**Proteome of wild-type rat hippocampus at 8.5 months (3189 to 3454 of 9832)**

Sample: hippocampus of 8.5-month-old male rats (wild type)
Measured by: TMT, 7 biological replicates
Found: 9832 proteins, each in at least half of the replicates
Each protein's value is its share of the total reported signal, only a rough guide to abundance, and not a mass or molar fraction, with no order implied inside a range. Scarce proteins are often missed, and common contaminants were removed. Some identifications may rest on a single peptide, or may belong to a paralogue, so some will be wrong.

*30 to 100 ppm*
gene name,protein id
Abcf3,Q66H39
Abhd14b,Q6DGG1
Abhd17b,Q6AY17
Abraxas2,D4A415
Acadsb,P70584
Acbd5,A0A096MJJ6
Ace,P47820
Acox3,F1M9A7
Acp2,P20611
Acyp1,D4A6X4
Adam17,Q9Z1K9
Afg1l,Q32PX9
Agps,Q9EQR2
Aida,B1WBV1
Akap7,A0A0A0MXX1
Akr1b10,Q6AY99
Akr1b7,Q5RJP0
Anxa1,P07150
Ap3m1,P53676
Arf4,P61751
Arglu1,Q5BJT0
Arhgef1,Q9Z1I6
Arl1,P61212
Arpin,D4A1B2
Arpp19,Q712U5
Atl3,A0A0G2JSS9
Atp11b,A0A0G2K3P7
Babam1,Q5XIJ6
Baz1b,G3V661
Bcar1,F1LVA8
Bin1,Q5HZA7
Bltp3a,D3ZMR2
Bmerb1,Q5FVJ5
Brcc3,B2RYM5
C10h17orf75,D3ZEJ9
C1h11orf58,G3V8R0
Ca4,A0A0H2UHB3
Cacng2,Q71RJ2
Camk1,Q63450
Camlg,Q6DGG9
Cav1,P41350
Cbx5,B2RYU7
Cc2d1b,Q5FVK6
Ccdc127,Q6PEB9
Ccdc136,D4AAR7
Ccdc91,Q6AY97
Cdc42,A0A0G2JSM8
Cdk16,Q68G39
Cenpv,D4A9A3
Chchd4,Q5BJN5
Cirbp,P60825
Ckap4,D3ZH41
Clip3,D4A507
Clpx,Q5U2U0
Cmtr1,Q5U2Z5
Cnot3,D3ZUV9
Cog6,Q68FP9
Comtd1,D3ZM21
Coq8b,Q6AY19
Cpeb2,D3ZHK8
Cpne2,F1M1L9
Cul9,D3ZZP8
Dap3,F7EZZ0
Dek,Q6AXS3
Denr,D3ZU54
Dhx29,D3ZHW0
Diablo,Q5RK17
Dnajb14,A0A0G2JTM9
Dop1b,A0A0G2JXD9
Dpm1,D4A8N1
Dzip3,D4A1V8
Eif1,B0K008
Eif2b4,Q63186
Elmod1,D3ZDJ3
Emc7,D3ZQL1
Ergic3,D3ZU83
Evi5l,D3ZXM4
Fam177a1,D3ZIM7
Fam98a,Q5FWT1
Fbxo3,D4ABP9
Fer,A0A140TAC4
Fn1,F1LST1
Ftsj3,Q5RJT2
Fuca1,A0A0G2JSJ8
Fxyd7,P59649
Gabra4,P28471
Gale,Q4QRB0
Gamt,P10868
Ggps1,Q6F596
Gid8,Q6YDN8
Golga5,G3V6Z7
Grsf1,F1LRK4
Gstt3,D3Z8I7
Gyg1,A0A0G2JXP1
Hars2,F1M9C9
Hdac4,Q99P99
Hexa,Q641X3
Hivep2,Q00900
Hmga1,Q8K585
Hs1bp3,D4A6D9
Hspbp1,Q6IMX7
Idi1,A0A0H2UHN2
Ilvbl,D4ACG2
Inpp5k,A0A0G2K2Z2
Inppl1,Q9WVR3
Isca1,Q80W96
Itm2c,Q5PQL7
Jak1,G3V9W2
Jakmip1,Q3SWS9
Kcna4,P15385
Kcnip2,Q9JM59
Klc4,Q5PQM2
Kras,P08644
Larp4b,D3ZF45
Lclat1,D3ZFF4
Lmcd1,Q6AYF2
Lrsam1,D3ZI42
Lsm14b,A0A0G2JZY0
Lsm7,D4A2D8
Lyn,Q07014
Lysmd1,Q5HZA4
Maea,Q5RKJ1
Magi1,M0R8T1
Map4k5,D3ZHL6
Mbd3,F7EY92
Mcrip1,B0BN72
Mdga2,A0A0H2UH93
Memo1,Q4QQR9
Mios,D3Z9C0
Mipep,A0A0G2K4T8
Mix23,D4A305
Mlip,A0A096MJS3
Mrpl12,D3ZXF9
Mrps31,B0BN56
Mrps9,B0BN68
Mtif3,B0BNE9
Naprt,G3V709
Nck1,G3V7X3
Ndufaf1,F1LWG4
Ndufaf2,A0A0G2JZF6
Nenf,Q6IUR5
Nfia,A0A0G2K5I9
Nras,Q04970
Nt5c3b,Q6AYP7
Nudcd3,A0A0G2K226
Nudt16,G3V7P6
Nudt2,Q6PEC0
Numb,F1LRS4
Nup133,D3Z8B2
Opalin,Q56A26
Osgep,Q9WVS2
Ostf1,Q6P686
P4htm,D3ZJG3
Pafah1b3,O35263
Pak5,D4A280
Pcdh7,Q68HB8
Pdcl3,Q4KLJ8
Pde12,Q6AXQ5
Pef1,Q641Z8
Pex14,Q642G4
Phf5a,P83871
Pik3cb,G3V839
Pip5k1a,D3ZSI8
Plcd3,D4A978
Pnpla6,D3ZRF6
Pon2,Q6AXM8
Ppp1r16b,D4AA72
Ppp1r3g,M0R4A0
Ppp2r2d,A0A0G2JSQ0
Ppp2r5b,Q80W83
Praf2,A0A0G2JTX2
Prkaa2,Q09137
Prkcd,A0A140UHX0
Prkn,Q9JK66
Prkra,G3V7J2
Prpf31,D3ZI68
Prph,P21807
Prps2,P09330
Prpsap1,G3V7B5
Prrc1,Q3T1I4
Prxl2b,D3ZVR7
Ptbp1,D3ZB30
Pycr2,Q6AY23
Qng1,F7FM32
Rab11fip5,A0A0G2K4A0
Rab22a,B0BN19
Rab30,A0A0G2JTT4
Rab8a,P35280
Rab9a,Q99P75
Rab9b,D3ZP15
Rbx1,Q498D8
Reep1,D4A193
Rem2,Q9WTY2
Rgs7bp,Q5FVH8
Rlbp1,D3Z956
Rpa1,A0A0G2KAT3
Rps26,P62856
Rps28,P62859
Rufy2,D3ZSW9
Rufy3,Q5FVJ0
Ryr3,F1LPJ2
Sbf2,B5DEJ9
Scn3b,Q9JK00
Sec63,A0A0G2JUJ9
Sema4a,F7F3I7
Serpina3k,P05545
Sf3a2,Q6AXT8
Sgsm2,D3ZW66
Sgtb,Q80W98
Shoc2,Q6AYI5
Slc23a2,Q9WTW8
Slc25a18,Q505J6
Slc25a25,Q8K3P6
Slc9a6,D3ZJ86
Slitrk5,M0R9U3
Smyd5,D3ZII8
Snrnp40,D4A944
Snx17,Q6AYS6
Snx7,Q66H41
Son,F1MAQ7
Spcs2,D3ZD11
Spire1,D3ZEX7
Sptan1,Q6IRK8
Sqor,B0BMT9
Stambpl1,B0BMZ5
Stard7,A0A0G2JWY8
Stat2,Q5XI26
Stat5b,A0A0G2JSR4
Strbp,D3ZDD7
Stt3a,B4F7C9
Stx18,Q68FW4
Svop,Q9Z2I7
Tacc2,D3ZXK3
Tecpr2,D4A6U4
Tmcc3,D3ZLE2
Top2a,A0A0G2JUF8
Trappc13,Q5M887
Trappc9,D3ZJK6
Trip11,D4ABD7
Trmt10c,Q5U2R4
Tstd3,G3V8W9
Tusc3,Q6AY49
Txn2,P97615
Txndc9,Q5M8C7
Uap1,D3ZF39
Ubac1,Q5XIR9
Ube2d2,P62839
Ube2z,Q3B7D1
Ube3b,M0R8Z5
Ubxn7,M0R9B9
Uqcc2,B5DFN3
Use1,F1LQ22
Usp25,D4ACD3
Vav3,F1LWB1
Vps4b,Q4KLL7
Washc1,B2RYF7
Wdr41,F7ETI3
Wdr81,D4A929
Wdr91,B2RYI0
Wipi1,B2RYM2
Wwp1,Q4V8H7
Xrcc6,Q6AZ64
Xrn2,D4A914
Zc3hav1,F7F0B1
Zfyve16,D4ADF6
Zmpste24,D4A5K6